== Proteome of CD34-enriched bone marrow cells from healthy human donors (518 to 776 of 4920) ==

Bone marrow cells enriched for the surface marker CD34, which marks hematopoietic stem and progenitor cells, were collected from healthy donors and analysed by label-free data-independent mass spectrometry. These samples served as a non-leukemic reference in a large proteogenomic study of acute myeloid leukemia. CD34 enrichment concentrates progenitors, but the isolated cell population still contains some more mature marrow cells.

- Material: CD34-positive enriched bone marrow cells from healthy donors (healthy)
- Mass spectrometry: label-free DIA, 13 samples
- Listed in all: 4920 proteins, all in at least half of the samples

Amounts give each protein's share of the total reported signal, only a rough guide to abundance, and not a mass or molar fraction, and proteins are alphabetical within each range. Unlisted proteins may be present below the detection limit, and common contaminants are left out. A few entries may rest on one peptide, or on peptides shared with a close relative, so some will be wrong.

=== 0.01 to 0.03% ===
Symbol	Name
ABHD14B	Putative protein-lysine deacylase ABHD14B
ACAA2	3-ketoacyl-CoA thiolase, mitochondrial
ACIN1	Apoptotic chromatin condensation inducer in the nucleus
ACP1	Low molecular weight phosphotyrosine protein phosphatase
ACTL6A	Actin-like protein 6A
ACTN1	Alpha-actinin-1
ACTR1B	Beta-centractin
AKR1B1	Aldo-keto reductase family 1 member B1
ANXA11	Annexin A11
APMAP	Adipocyte plasma membrane-associated protein
APOA1	Apolipoprotein A-I
APOE	Apolipoprotein E
ARF4	ADP-ribosylation factor 4
ARHGAP1	Rho GTPase-activating protein 1
ARHGDIA	Rho GDP-dissociation inhibitor 1
ARPC1B	Actin-related protein 2/3 complex subunit 1B
ARPP19	cAMP-regulated phosphoprotein 19
ASMTL	Probable bifunctional dTTP/UTP pyrophosphatase/methyltransferase protein
ATIC	Bifunctional purine biosynthesis protein ATIC
ATP5IF1	ATPase inhibitor, mitochondrial
ATP5MK	ATP synthase F(0) complex subunit k, mitochondrial
ATP5PB	ATP synthase peripheral stalk subunit b, mitochondrial
ATP5PF	ATP synthase peripheral stalk subunit F6, mitochondrial
ATP6V1E1	V-type proton ATPase subunit E 1
BCLAF1	Bcl-2-associated transcription factor 1
BTF3L4	Transcription factor BTF3 homolog 4
BUB3	Mitotic checkpoint protein BUB3
C1QBP	Complement component 1 Q subcomponent-binding protein, mitochondrial
C3	Complement C3
CAPG	Macrophage-capping protein
CAPNS1	Calpain small subunit 1
CBR1	Carbonyl reductase [NADPH] 1
CBX5	Chromobox protein homolog 5
CCT6A	T-complex protein 1 subunit zeta
CCT7	T-complex protein 1 subunit eta
CENPB	Major centromere autoantigen B
CHCHD3	MICOS complex subunit MIC19
CIRBP	Cold-inducible RNA-binding protein
CMPK1	UMP-CMP kinase
COX6C	Cytochrome c oxidase subunit 6C
CPNE8	Copine-8
CPSF6	Cleavage and polyadenylation specificity factor subunit 6
CPT1A	Carnitine O-palmitoyltransferase 1, liver isoform
CS	Citrate synthase, mitochondrial
CTBP1	C-terminal-binding protein 1
CTSB	Cathepsin B
CTSZ	Cathepsin Z
DAD1	Dolichyl-diphosphooligosaccharide--protein glycosyltransferase subunit DAD1
DBI	Acyl-CoA-binding protein
DCAF10	DDB1- and CUL4-associated factor 10
DCK	Deoxycytidine kinase
DDAH2	Putative hydrolase DDAH2
DDOST	Dolichyl-diphosphooligosaccharide--protein glycosyltransferase 48 kDa subunit
DDX1	ATP-dependent RNA helicase DDX1
DNAJA1	DnaJ homolog subfamily A member 1
DNPH1	5-hydroxymethyl-dUMP N-hydrolase
DPYSL2	Dihydropyrimidinase-related protein 2
DUT	Deoxyuridine 5'-triphosphate nucleotidohydrolase, mitochondrial
ECHS1	Enoyl-CoA hydratase, mitochondrial
ECI1	Enoyl-CoA delta isomerase 1, mitochondrial
EDF1	Endothelial differentiation-related factor 1
EIF1AX	Eukaryotic translation initiation factor 1A, X-chromosomal
EIF2S1	Eukaryotic translation initiation factor 2 subunit 1
EIF3A	Eukaryotic translation initiation factor 3 subunit A
EIF3B	Eukaryotic translation initiation factor 3 subunit B
EIF3C	Eukaryotic translation initiation factor 3 subunit C
EIF3G	Eukaryotic translation initiation factor 3 subunit G
EIF4EBP1	Eukaryotic translation initiation factor 4E-binding protein 1
EIF6	Eukaryotic translation initiation factor 6
ELAVL2	ELAV-like protein 2
EMD	Emerin
ERH	Enhancer of rudimentary homolog
ERP29	Endoplasmic reticulum resident protein 29
EWSR1	RNA-binding protein EWS
EZR	Ezrin
FADD	FAS-associated death domain protein
FBL	rRNA 2'-O-methyltransferase fibrillarin
FCN1	Ficolin-1
FERMT3	Fermitin family homolog 3
FKBP4	Peptidyl-prolyl cis-trans isomerase FKBP4
FKBP5	Peptidyl-prolyl cis-trans isomerase FKBP5
FSCN1	Fascin
FTH1	Ferritin heavy chain
FTL	Ferritin light chain
G3BP1	Ras GTPase-activating protein-binding protein 1
G3BP2	Ras GTPase-activating protein-binding protein 2
G6PD	Glucose-6-phosphate 1-dehydrogenase
GAR1	H/ACA ribonucleoprotein complex subunit 1
GGH	Gamma-glutamyl hydrolase
GLB1L2	Beta-galactosidase-1-like protein 2
GLO1	Lactoylglutathione lyase
GLRX	Glutaredoxin-1
GMFG	Glia maturation factor gamma
GMPS	GMP synthase [glutamine-hydrolyzing]
GOT2	Aspartate aminotransferase, mitochondrial
GPX1	Glutathione peroxidase 1
GRB2	Growth factor receptor-bound protein 2
GRK2	Beta-adrenergic receptor kinase 1
GSK3A	Glycogen synthase kinase-3 alpha
GTF2I	General transcription factor II-I
H2AX	Histone H2AX
HAUS5	HAUS augmin-like complex subunit 5
HCLS1	Hematopoietic lineage cell-specific protein
HDAC1	Histone deacetylase 1
HPRT1	Hypoxanthine-guanine phosphoribosyltransferase
HSD17B4	Peroxisomal multifunctional enzyme type 2
HSPA4	Heat shock 70 kDa protein 4
IDH1	Isocitrate dehydrogenase [NADP] cytoplasmic
ILF2	Interleukin enhancer-binding factor 2
IMMT	MICOS complex subunit MIC60
ITGB2	Integrin beta-2
ITIH3	Inter-alpha-trypsin inhibitor heavy chain H3
LAMTOR5	Ragulator complex protein LAMTOR5
LAP3	Cytosol aminopeptidase
LASP1	LIM and SH3 domain protein 1
LMNB2	Lamin-B2
LRRC59	Leucine-rich repeat-containing protein 59
LSP1	Lymphocyte-specific protein 1
LUC7L2	Putative RNA-binding protein Luc7-like 2
MAN2C1	Alpha-mannosidase 2C1
MANF	Mesencephalic astrocyte-derived neurotrophic factor
MAT2B	Methionine adenosyltransferase 2 subunit beta
MATR3	Matrin-3
MCM2	DNA replication licensing factor MCM2
MCM6	DNA replication licensing factor MCM6
MGST3	Glutathione S-transferase 3, mitochondrial
NAPA	Alpha-soluble NSF attachment protein
NCAPD2	Condensin complex subunit 1
NDUFA5	NADH dehydrogenase [ubiquinone] 1 alpha subcomplex subunit 5
NDUFB1	NADH dehydrogenase [ubiquinone] 1 beta subcomplex subunit 1
NDUFB10	NADH dehydrogenase [ubiquinone] 1 beta subcomplex subunit 10
NDUFS1	NADH-ubiquinone oxidoreductase 75 kDa subunit, mitochondrial
NIT2	Omega-amidase NIT2
NNT	NAD(P) transhydrogenase, mitochondrial
NOLC1	Nucleolar and coiled-body phosphoprotein 1
NOP10	H/ACA ribonucleoprotein complex subunit 3
NUMA1	Nuclear mitotic apparatus protein 1
NUTF2	Nuclear transport factor 2
OLA1	Obg-like ATPase 1
OTUD4	OTU domain-containing protein 4
OXSR1	Serine/threonine-protein kinase OSR1
PDAP1	28 kDa heat- and acid-stable phosphoprotein
PF4	Platelet factor 4
PHF5A	PHD finger-like domain-containing protein 5A
PHGDH	D-3-phosphoglycerate dehydrogenase
PIK3CB	Phosphatidylinositol 4,5-bisphosphate 3-kinase catalytic subunit beta isoform
PLIN3	Perilipin-3
PLP2	Proteolipid protein 2
PNP	Purine nucleoside phosphorylase
PPA1	Inorganic pyrophosphatase
PPIF	Peptidyl-prolyl cis-trans isomerase F, mitochondrial
PPP1R21	Protein phosphatase 1 regulatory subunit 21
PPP2CB	Serine/threonine-protein phosphatase 2A catalytic subunit beta isoform
PPP2R1A	Serine/threonine-protein phosphatase 2A 65 kDa regulatory subunit A alpha isoform
PRKCSH	Glucosidase 2 subunit beta
PROSER2	Proline and serine-rich protein 2
PRPF19	Pre-mRNA-processing factor 19
PRPF8	Pre-mRNA-processing-splicing factor 8
PRPS1	Ribose-phosphate pyrophosphokinase 1
PSIP1	PC4 and SFRS1-interacting protein
PSMA2	Proteasome subunit alpha type-2
PSMA6	Proteasome subunit alpha type-6
PSMB10	Proteasome subunit beta type-10
PSMB2	Proteasome subunit beta type-2
PSMB4	Proteasome subunit beta type-4
PSMB6	Proteasome subunit beta type-6
PSMB9	Proteasome subunit beta type-9
PSMC1	26S proteasome regulatory subunit 4
PSMC2	26S proteasome regulatory subunit 7
PSMC4	26S proteasome regulatory subunit 6B
PSMF1	Proteasome inhibitor PI31 subunit
PTPN6	Tyrosine-protein phosphatase non-receptor type 6
PYGM	Glycogen phosphorylase, muscle form
QTRT2	Queuine tRNA-ribosyltransferase accessory subunit 2
RAB14	Ras-related protein Rab-14
RAB27A	Ras-related protein Rab-27A
RAC2	Ras-related C3 botulinum toxin substrate 2
RAD23B	UV excision repair protein RAD23 homolog B
RAP1B	Ras-related protein Rap-1b
RCC1	Regulator of chromosome condensation
RCC2	Protein RCC2
RHOC	Rho-related GTP-binding protein RhoC
RHOG	Rho-related GTP-binding protein RhoG
RIC1	Guanine nucleotide exchange factor subunit RIC1
RPA3	Replication protein A 14 kDa subunit
RPL23A	Large ribosomal subunit protein uL23
RPL36	Large ribosomal subunit protein eL36
RPN2	Dolichyl-diphosphooligosaccharide--protein glycosyltransferase subunit 2
RPS24	Small ribosomal subunit protein eS24
RPS27L	Ribosomal protein eS27-like
RSL1D1	Ribosomal L1 domain-containing protein 1
RUVBL2	RuvB-like 2
S100A12	Protein S100-A12
SAR1A	Small COPII coat GTPase SAR1A
SARNP	SAP domain-containing ribonucleoprotein
SCP2	Sterol carrier protein 2
SDHA	Succinate dehydrogenase [ubiquinone] flavoprotein subunit, mitochondrial
SDHB	Succinate dehydrogenase [ubiquinone] iron-sulfur subunit, mitochondrial
SEC11A	Signal peptidase complex catalytic subunit SEC11A
SEC22B	Vesicle-trafficking protein SEC22b
SEC61A1	Protein transport protein Sec61 subunit alpha isoform 1
SECISBP2	Selenocysteine insertion sequence-binding protein 2
SEPTIN6	Septin-6
SEPTIN9	Septin-9
SERPINB8	Serpin B8
SERPINF2	Alpha-2-antiplasmin
SF3A2	Splicing factor 3A subunit 2
SF3B1	Splicing factor 3B subunit 1
SF3B2	Splicing factor 3B subunit 2
SF3B3	Splicing factor 3B subunit 3
SHMT2	Serine hydroxymethyltransferase, mitochondrial
SLC22A8	Organic anion transporter 3
SLIT1	Slit homolog 1 protein
SMARCC1	SWI/SNF complex subunit SMARCC1
SNRNP70	U1 small nuclear ribonucleoprotein 70 kDa
SNRPC	U1 small nuclear ribonucleoprotein C
SOD2	Superoxide dismutase [Mn], mitochondrial
SPCS3	Signal peptidase complex subunit 3
SRI	Sorcin
SRM	Spermidine synthase
SRP9	Signal recognition particle 9 kDa protein
SRSF10	Serine/arginine-rich splicing factor 10
SSR1	Translocon-associated protein subunit alpha
SSR3	Translocon-associated protein subunit gamma
SSR4	Translocon-associated protein subunit delta
ST13	Hsc70-interacting protein
STX7	Syntaxin-7
SUCLG1	Succinate--CoA ligase [ADP/GDP-forming] subunit alpha, mitochondrial
SUMO2	Small ubiquitin-related modifier 2
TAF15	TATA-binding protein-associated factor 2N
TCEA1	Transcription elongation factor A protein 1
TCP1	T-complex protein 1 subunit alpha
TIMM13	Mitochondrial import inner membrane translocase subunit Tim13
TIMM8A	Mitochondrial import inner membrane translocase subunit Tim8 A
TMED9	Transmembrane emp24 domain-containing protein 9
TPP1	Tripeptidyl-peptidase 1
TRA2A	Transformer-2 protein homolog alpha
TSN	Translin
TUBAL3	Tubulin alpha chain-like 3
UBA2	SUMO-activating enzyme subunit 2
UBE2L6	Ubiquitin/ISG15-conjugating enzyme E2 L6
UBE2M	NEDD8-conjugating enzyme Ubc12
UBL5	Ubiquitin-like protein 5
UBXN1	UBX domain-containing protein 1
UGGT1	UDP-glucose:glycoprotein glucosyltransferase 1
UGT2B17/UGT2B15	UDP-glucuronosyltransferase 2B17
UQCRC1	Cytochrome b-c1 complex subunit 1, mitochondrial
UQCRC2	Cytochrome b-c1 complex subunit 2, mitochondrial
UQCRQ	Cytochrome b-c1 complex subunit 8
USP5	Ubiquitin carboxyl-terminal hydrolase 5
UTRN	Utrophin
UVRAG	UV radiation resistance-associated gene protein
VAPA	Vesicle-associated membrane protein-associated protein A
VASP	Vasodilator-stimulated phosphoprotein
VCL	Vinculin
VDAC3	Non-selective voltage-gated ion channel VDAC3
VPS35	Vacuolar protein sorting-associated protein 35
VPS52	Vacuolar protein sorting-associated protein 52 homolog
WIPF1	WAS/WASL-interacting protein family member 1